Title: //unknown protein// (CHLRE_10g418500v5), Chlamydomonas reinhardtii

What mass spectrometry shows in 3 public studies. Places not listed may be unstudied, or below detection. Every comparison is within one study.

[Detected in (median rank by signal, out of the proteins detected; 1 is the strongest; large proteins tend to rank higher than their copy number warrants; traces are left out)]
* cultured cells  #3600 of 9200 (2 studies, 2300 to 4900)

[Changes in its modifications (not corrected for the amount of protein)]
* S714 phosphorylation (CHLRE_10g418500v5): Chlamydomonas reinhardtii cells grown photoautotrophically in TP medium (strains CC-124, CC-125 and CC-4375 IFT46::YFP) | high light for 24 h vs normal light | 2.8x higher (n=12)
* S740 phosphorylation (CHLRE_10g418500v5): Chlamydomonas reinhardtii cells grown photoautotrophically in TP medium (strains CC-124, CC-125 and CC-4375 IFT46::YFP) | high light for 24 h vs normal light | 3.1x higher (n=12)